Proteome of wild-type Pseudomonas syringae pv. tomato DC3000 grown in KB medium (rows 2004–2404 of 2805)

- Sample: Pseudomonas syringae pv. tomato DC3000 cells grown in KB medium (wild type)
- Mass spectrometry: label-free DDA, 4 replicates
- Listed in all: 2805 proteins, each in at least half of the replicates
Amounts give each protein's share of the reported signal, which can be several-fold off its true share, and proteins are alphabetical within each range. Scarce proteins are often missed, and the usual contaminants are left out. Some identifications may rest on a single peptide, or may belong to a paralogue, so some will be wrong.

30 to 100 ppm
gene_or_accession,protein_name
fmt,Methionyl-tRNA formyltransferase
PSPTO_1269,DNA polymerase III subunit chi
PSPTO_1691,
PSPTO_3839,HAD-superfamily hydrolase
PSPTO_4658,Conserved domain protein

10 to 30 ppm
gene_or_accession,protein_name
aroK,Shikimate kinase
betI,HTH-type transcriptional regulator BetI
cca,Multifunctional CCA protein
ccmE,Cytochrome c-type biogenesis protein CcmE
cheB2,Protein-glutamate methylesterase/protein-glutamine glutaminase 2
cmoA,Carboxy-S-adenosyl-L-methionine synthase
coaE,Dephospho-CoA kinase
cysD,Sulfate adenylyltransferase subunit 2
engB,Probable GTP-binding protein EngB
gcvH1,Glycine cleavage system H protein 1
glpE,Thiosulfate sulfurtransferase GlpE
glsA,Glutaminase
hisI,Phosphoribosyl-AMP cyclohydrolase
hopD1,Effector protein hopD1
hrcQb,Type III secretion protein HrcQb
hrpA,Hrp pili protein HrpA
hrpZ,Harpin HrpZ
ispD,2-C-methyl-D-erythritol 4-phosphate cytidylyltransferase
ispF,"2-C-methyl-D-erythritol 2,4-cyclodiphosphate synthase"
lexA1,LexA repressor 1
maf-2,dTTP/UTP pyrophosphatase
modC,Molybdenum import ATP-binding protein ModC
murG,UDP-N-acetylglucosamine--N-acetylmuramyl-(pentapeptide) pyrophosphoryl-undecaprenol N-acetylglucosamine transferase
nadD,Probable nicotinate-nucleotide adenylyltransferase
opgD,Glucans biosynthesis protein D
ppa2,Inorganic pyrophosphatase 2
pqqD,PqqA binding protein
pqqF,Coenzyme PQQ synthesis protein F
prmA,Ribosomal protein L11 methyltransferase
PSPTO_0025,"Hydrolase, haloacid dehalogenase-like family"
PSPTO_0026,Uncharacterized protein
PSPTO_0035,"ISPsy5, transposase"
PSPTO_0043,Cytidine/deoxycytidylate deaminase family protein
PSPTO_0065,
PSPTO_0106,
PSPTO_0109,FAD/NAD(P)-binding domain-containing protein
PSPTO_0113,
PSPTO_0119,"Peptidase, M16 family"
PSPTO_0148,"Oligopeptide transporter, OPT family"
PSPTO_0166,"Glycine/betaine family, ABC transporter, substrate-binding protein"
PSPTO_0171,"ISPssy, transposase"
PSPTO_0208,Acetylornithine deacetylase
PSPTO_0212,
PSPTO_0241,Type II toxin-antitoxin system RelE/ParE family toxin
PSPTO_0245,"Acetyltransferase, GNAT family"
PSPTO_0247,
PSPTO_0254,Pyridine nucleotide-disulfide oxidoreductase family protein
PSPTO_0255,"Oxidoreductase, FAD-binding protein"
PSPTO_0257,
PSPTO_0287,"Site-specific recombinase, phage integrase family"
PSPTO_0308,
PSPTO_0340,Endonuclease/exonuclease/phosphatase family protein
PSPTO_0362,"Transcriptional regulator, DeoR family"
PSPTO_0369,"Outer membrane porin, OprD family"
PSPTO_0379,Sensor protein
PSPTO_0391,DUF3010 family protein
PSPTO_0393,Lysozyme inhibitor LprI-like N-terminal domain-containing protein
PSPTO_0403,Conserved domain protein
PSPTO_0439,G domain-containing protein
PSPTO_0456,
PSPTO_0462,"Glycine/betaine/L-proline ABC transporter, ATP-binding subunit"
PSPTO_0508,Peptidase S9 prolyl oligopeptidase catalytic domain-containing protein
PSPTO_0536,cyclic-guanylate-specific phosphodiesterase
PSPTO_0558,DUF3530 family protein
PSPTO_0572,"Bacteriocin, putative"
PSPTO_0577,"Tail sheath protein, putative"
PSPTO_0578,Phage tail protein
PSPTO_0592,
PSPTO_0676,Mechanosensitive ion channel family protein
PSPTO_0727,
PSPTO_0733,MORN repeat family protein
PSPTO_0738,"Lipoprotein, putative"
PSPTO_0750,P-type Cu(+) transporter
PSPTO_0759,Bmp family protein
PSPTO_0777,
PSPTO_0787,
PSPTO_0795,Probable membrane transporter protein
PSPTO_0804,
PSPTO_0815,"Type IV pilus-associated protein, putative"
PSPTO_0818,"Transcriptional regulator, MarR family"
PSPTO_0823,
PSPTO_0824,
PSPTO_0875,ATP-grasp domain-containing protein
PSPTO_0890,
PSPTO_0896,histidine kinase
PSPTO_0913,
PSPTO_0925,
PSPTO_0932,DUF1523 family protein
PSPTO_0937,Uncharacterized protein
PSPTO_0939,HAD-superfamily hydrolase
PSPTO_0965,histidine kinase
PSPTO_0975,Pentapeptide repeat domain protein
PSPTO_0984,
PSPTO_0996,HD domain protein
PSPTO_1003,"Acetyltransferase, GNAT family"
PSPTO_1009,Isochorismatase family protein
PSPTO_1054,"Outer membrane porin, OprD family"
PSPTO_1056,"Oxidoreductase, short chain dehydrogenase/reductase family"
PSPTO_1131,
PSPTO_1132,Uncharacterized protein
PSPTO_1191,Protein SirB1 N-terminal domain-containing protein
PSPTO_1211,"Membrane protein, putative"
PSPTO_1272,Lipopolysaccharide export system permease protein LptF
PSPTO_1278,cyclic-guanylate-specific phosphodiesterase
PSPTO_1333,ATPase
PSPTO_1335,"Cyclohexadienyl dehydratase, putative"
PSPTO_1342,Conserved domain protein
PSPTO_1362,Bleomycin resistance protein
PSPTO_1417,Glycine zipper 2TM domain-containing protein
PSPTO_1432,
PSPTO_1445,"Peptidase, M23/M37 family"
PSPTO_1456,
PSPTO_1479,
PSPTO_1482,histidine kinase
PSPTO_1488,
PSPTO_1497,Chemotaxis protein CheA
PSPTO_1510,tRNA threonylcarbamoyladenosine biosynthesis protein TsaB
PSPTO_1577,Uncharacterized protein
PSPTO_1593,S1 motif domain-containing protein
PSPTO_1622,"Glycine betaine-binding protein, putative"
PSPTO_1640,Polyphosphate:AMP phosphotransferase
PSPTO_1660,Helicase/SNF2 family domain protein
PSPTO_1685,DNA-3-methyladenine glycosylase I
PSPTO_1692,
PSPTO_1708,
PSPTO_1710,Nitroreductase family protein
PSPTO_1728,tRNA-uridine aminocarboxypropyltransferase
PSPTO_1735,DSBA-like thioredoxin domain-containing protein
PSPTO_1736,"ABC transporter, ATP-binding/permease protein"
PSPTO_1781,Glutathione peroxidase
PSPTO_1782,histidine kinase
PSPTO_1803,histidine kinase
PSPTO_1813,Segregation and condensation protein B
PSPTO_1858,
PSPTO_1865,NADH:flavin oxidoreductase/NADH oxidase family protein
PSPTO_1866,"Transcriptional regulator, TetR family"
PSPTO_1877,"ISPsy11, transposase OrfA"
PSPTO_1886,
PSPTO_1890,
PSPTO_1892,FAD dependent oxidoreductase domain-containing protein
PSPTO_1936,
PSPTO_1944,
PSPTO_1945,
PSPTO_1961,
PSPTO_1965,Hpt domain protein
PSPTO_1968,Flagellar protein FliL
PSPTO_1976,
PSPTO_1985,MotB protein
PSPTO_1986,ParA family protein
PSPTO_1991,
PSPTO_2021,"ABC transporter, ATP-binding/permease protein"
PSPTO_2024,Conserved domain protein
PSPTO_2072,"Auxin-binding protein, putative"
PSPTO_2083,Uncharacterized protein
PSPTO_2099,Helicase/SNF2 family domain protein
PSPTO_2109,
PSPTO_2111,
PSPTO_2122,Uncharacterized protein
PSPTO_2128,Response regulator
PSPTO_2130,"DNA-binding response regulator, LuxR family"
PSPTO_2134,"Pyoverdine synthetase, thioesterase component"
PSPTO_2138,"ABC transporter, periplasmic substrate-binding protein, putative"
PSPTO_2140,"Cation ABC transporter, ATP-binding protein"
PSPTO_2171,Sensory box/GGDEF domain/EAL domain protein
PSPTO_2182,"Oxidoreductase, zinc-binding protein"
PSPTO_2220,DUF4892 domain-containing protein
PSPTO_2246,
PSPTO_2255,"Hydrolase, TatD family"
PSPTO_2270,ErfK/YbiS/YcfS/YnhG family protein
PSPTO_2296,
PSPTO_2338,
PSPTO_2349,RNA pseudouridine synthase family protein
PSPTO_2354,"Glycosyl transferase, group 2 family protein"
PSPTO_2385,"Transcriptional regulator, putative"
PSPTO_2448,Methyl-accepting chemotaxis protein
PSPTO_2472,Methyl-accepting chemotaxis protein
PSPTO_2473,Periplasmic substrate-binding protein
PSPTO_2484,"TonB-dependent siderophore receptor, putative"
PSPTO_2489,Lipoprotein
PSPTO_2490,"ABC transporter, ATP-binding/permease protein"
PSPTO_2511,Methyl-accepting chemotaxis protein
PSPTO_2515,"Lipoprotein, putative"
PSPTO_2548,"ClpB protein, putative"
PSPTO_2577,"Transcriptional regulator, LysR family"
PSPTO_2592,
PSPTO_2593,"Multidrug resistance protein, AcrA/AcrE family"
PSPTO_2615,GAF domain protein
PSPTO_2617,"Transcriptional regulator, LysR family"
PSPTO_2621,
PSPTO_2626,"Transcriptional regulator, LysR family"
PSPTO_2663,"Transcriptional regulator, LysR family"
PSPTO_2673,Aldehyde dehydrogenase family protein
PSPTO_2675,Amino acid synthesis family protein
PSPTO_2693,Conserved domain protein
PSPTO_2711,Response regulator
PSPTO_2749,Translocation and assembly module subunit TamA
PSPTO_2750,Translocation and assembly module TamB C-terminal domain-containing protein
PSPTO_2772,DUF3830 family protein
PSPTO_2774,Lipoprotein
PSPTO_2785,"Putrescine ABC transporter, periplasmic putrescine-binding protein"
PSPTO_2801,"Prolidase, putative"
PSPTO_2803,"Transcriptional regulator, LysR family"
PSPTO_2819,Uncharacterized protein
PSPTO_2830,
PSPTO_2834,Beta-lactamase
PSPTO_2847,ThiJ/PfpI family protein
PSPTO_2870,Virulence factor
PSPTO_2893,PAP2 superfamily protein
PSPTO_2901,DNA-binding protein
PSPTO_2902,gamma-glutamyl-gamma-aminobutyrate hydrolase
PSPTO_2904,
PSPTO_2939,Uncharacterized protein
PSPTO_2955,"Transcriptional regulator, AraC family"
PSPTO_2968,"Alcohol dehydrogenase, zinc-containing protein"
PSPTO_3003,
PSPTO_3058,"Glycine betaine ABC transporter, periplasmic glycine betaine-binding protein"
PSPTO_3069,"Transcriptional regulator, TetR family"
PSPTO_3078,Nuclear transport factor 2 family protein
PSPTO_3081,"Transcriptional regulator, LysR family"
PSPTO_3094,"Lipoprotein, putative"
PSPTO_3110,Cointegrate resolution protein T
PSPTO_3156,"Transcriptional regulator, AsnC family"
PSPTO_3190,"Peptidase, M20/M25/M40 family"
PSPTO_3232,VOC domain-containing protein
PSPTO_3245,DNA-binding response regulator
PSPTO_3254,"Transcriptional regulator, GntR family"
PSPTO_3282,"Lipoprotein, putative"
PSPTO_3285,
PSPTO_3315,
PSPTO_3347,Replication-associated recombination protein A
PSPTO_3357,
PSPTO_3459,CTP synthase domain protein
PSPTO_3468,FAD-dependent urate hydroxylase HpyO/Asp monooxygenase CreE-like FAD/NAD(P)-binding domain-containing protein
PSPTO_3489,Putative ribose/galactose/methyl galactoside import ATP-binding protein
PSPTO_3490,"Sugar ABC transporter, periplasmic sugar-binding protein"
PSPTO_3501,"Transcriptional regulator, RpiR family"
PSPTO_3504,Endonuclease/exonuclease/phosphatase family protein
PSPTO_3533,"Glycosyl transferase, group 1 family protein PslF"
PSPTO_3535,"Glycosyl transferase, group 1 family protein PslH"
PSPTO_3548,Metallo-beta-lactamase domain-containing protein
PSPTO_3555,
PSPTO_3598,Deferrochelatase
PSPTO_3600,"Oxidoreductase, molybdopterin-binding protein"
PSPTO_3655,Zinc-ribbon domain-containing protein
PSPTO_3658,
PSPTO_3661,"Xanthine dehydrogenase, C-terminal subunit"
PSPTO_3663,
PSPTO_3693,Uncharacterized protein
PSPTO_3696,histidine kinase
PSPTO_3698,"Transcriptional regulator, TetR family"
PSPTO_3711,
PSPTO_3717,"ABC transporter, periplasmic substrate-binding protein"
PSPTO_3729,"Lipoprotein, putative"
PSPTO_3736,Small integral membrane protein
PSPTO_3739,"ABC transporter, ATP-binding protein"
PSPTO_3753,Methyl-accepting chemotaxis protein
PSPTO_3764,DUF7939 domain-containing protein
PSPTO_3772,"Dihydroxy-acid dehydratase, putative"
PSPTO_3792,Serine/threonine protein phosphatase
PSPTO_3836,Large ribosomal RNA subunit accumulation protein YceD
PSPTO_3846,Biopolymer transport protein ExbD/TolR family
PSPTO_3862,Conserved domain protein
PSPTO_3864,
PSPTO_3870,Patatin family protein
PSPTO_3889,Conserved domain protein
PSPTO_3921,YcgL domain-containing protein PSPTO_3921
PSPTO_3923,"Membrane protein, putative"
PSPTO_3973,
PSPTO_4023,TsaA-like domain-containing protein
PSPTO_4027,"DNA-binding response regulator, LuxR family"
PSPTO_4068,"Transcriptional regulator, AraC family"
PSPTO_4106,GGDEF domain/EAL domain protein
PSPTO_4110,"High-affinity branched-chain amino acid ABC transporter, permease protein"
PSPTO_4123,"Purine nucleoside permease, putative"
PSPTO_4130,Water stress and hypersensitive response domain-containing protein
PSPTO_4175,C4-dicarboxylate transport sensor protein DctB
PSPTO_4205,"Transcriptional regulator, GntR family"
PSPTO_4222,
PSPTO_4241,DUF1989 domain-containing protein
PSPTO_4243,Biotin carboxylase
PSPTO_4247,
PSPTO_4250,DNA-binding protein
PSPTO_4263,"Oxidoreductase, short chain dehydrogenase/reductase family"
PSPTO_4267,"Transcriptional regulator, TetR family"
PSPTO_4276,"Transcriptional regulator, LysR family"
PSPTO_4286,Methyltransferase domain-containing protein
PSPTO_4287,"Binary cytotoxin component, putative"
PSPTO_4295,DnaJ domain protein
PSPTO_4308,
PSPTO_4310,
PSPTO_4322,Integrase
PSPTO_4336,"Lipoprotein, putative"
PSPTO_4342,"Insecticidal toxin protein, putative"
PSPTO_4349,Phospholipase D family protein
PSPTO_4352,"Hydrolase, putative"
PSPTO_4355,DUF479 domain-containing protein
PSPTO_4365,cyclic-guanylate-specific phosphodiesterase
PSPTO_4395,histidine kinase
PSPTO_4446,Intermembrane phospholipid transport system permease protein MlaE
PSPTO_4466,"Hydrolase, carbon-nitrogen family"
PSPTO_4482,DUF748 domain-containing protein
PSPTO_4507,
PSPTO_4514,Transporter
PSPTO_4531,"Methyl-accepting chemotaxis protein, putative"
PSPTO_4534,"Peptide ABC transporter, periplasmic peptide-binding protein, putative"
PSPTO_4541,Methyl-accepting chemotaxis protein
PSPTO_4547,
PSPTO_4559,"Dipeptide ABC transporter, periplasmic dipeptide-binding protein"
PSPTO_4569,Iron-uptake factor
PSPTO_4570,"Binary cytotoxin component, putative"
PSPTO_4577,"Glycine betaine/choline OpuC ABC transporter, periplasmic substrate-binding protein"
PSPTO_4603,"Site-specific recombinase, phage integrase family"
PSPTO_4605,Integrase
PSPTO_4627,KAP NTPase domain-containing protein
PSPTO_4651,"Oxidoreductase, molybdopterin-binding subunit"
PSPTO_4662,Histone deacetylase family protein
PSPTO_4663,TIGR03862 family flavoprotein
PSPTO_4667,Periplasmic ligand-binding sensor protein
PSPTO_4669,Endonuclease/exonuclease/phosphatase family protein
PSPTO_4682,
PSPTO_4753,TauD/TfdA-like domain-containing protein
PSPTO_4761,Protein kinase domain-containing protein
PSPTO_4763,PPM-type phosphatase domain-containing protein
PSPTO_4781,Conserved domain protein
PSPTO_4796,histidine kinase
PSPTO_4822,
PSPTO_4823,
PSPTO_4836,"DNA binding response regulator, LuxR family"
PSPTO_4858,
PSPTO_4874,CbiG protein/precorrin-3B C17-methyltransferase
PSPTO_4877,"Cobalamin biosynthesis protein CobG, putative"
PSPTO_4878,
PSPTO_4920,"Transcriptional regulator, LysR family"
PSPTO_4924,Transglutaminase-like domain protein
PSPTO_4952,
PSPTO_4967,Uncharacterized protein
PSPTO_4982,Metal ABC transporter ATPase
PSPTO_5007,
PSPTO_5027,"Transcriptional regulator, GntR family"
PSPTO_5029,CheW-like domain-containing protein
PSPTO_5030,Chemotaxis protein CheA
PSPTO_5061,3-oxo-tetronate kinase
PSPTO_5083,
PSPTO_5102,"Membrane protein, putative"
PSPTO_5104,FAD-binding domain-containing protein
PSPTO_5113,AAA+ ATPase domain-containing protein
PSPTO_5149,Polyhydroxyalkanoic acid system protein
PSPTO_5158,Ribosomal RNA small subunit methyltransferase E
PSPTO_5167,DUF3999 domain-containing protein
PSPTO_5173,HutD family protein
PSPTO_5223,
PSPTO_5229,EVE domain-containing protein
PSPTO_5238,
PSPTO_5257,Uncharacterized protein
PSPTO_5267,
PSPTO_5271,"Histidine transporter, periplasmic histidine-binding protein"
PSPTO_5274,
PSPTO_5297,DUF2059 domain-containing protein
PSPTO_5299,Serine aminopeptidase S33 domain-containing protein
PSPTO_5306,"Putrescine ABC transporter, periplasmic putrescine-binding protein"
PSPTO_5330,Divergent polysaccharide deacetylase family protein
PSPTO_5355,Uncharacterized protein
PSPTO_5357,"Amino acid ABC transporter, ATP-binding protein"
PSPTO_5374,Type II toxin-antitoxin system RelE/ParE family toxin
PSPTO_5401,
PSPTO_5403,HAD-superfamily hydrolase
PSPTO_5409,ATP-dependent DNA helicase RecQ
PSPTO_5416,"Serine/threonine protein kinase, putative"
PSPTO_5438,Rhs family protein
PSPTO_5457,
PSPTO_5473,
PSPTO_5477,
PSPTO_5494,
PSPTO_5498,"Transcriptional regulator, LysR family"
PSPTO_5519,Sodium/hydrogen exchanger family protein
PSPTO_5540,"Acyltransferase, putative"
PSPTO_5553,Methyl-accepting chemotaxis protein
PSPTO_5569,Methyl-accepting chemotaxis protein
PSPTO_5621,PSPTO5621
PSPTO_5633,DUF3757 domain-containing protein
PSPTO_B0020,Uncharacterized protein
PSPTO_B0033,Uncharacterized protein
PSPTO_B0057,DNA primase TraC
pstB1,Phosphate import ATP-binding protein PstB 1
pstB2,Phosphate import ATP-binding protein PstB 2
queC,7-cyano-7-deazaguanine synthase
ribB,"3,4-dihydroxy-2-butanone 4-phosphate synthase"
rnhB,Ribonuclease HII
rnt,Ribonuclease T
rsmC,Ribosomal RNA small subunit methyltransferase C
sdhE,FAD assembly factor SdhE
sfsA,Sugar fermentation stimulation protein homolog
smpB,SsrA-binding protein
thiE,Thiamine-phosphate synthase
tilS,tRNA(Ile)-lysidine synthase
truD,tRNA pseudouridine synthase D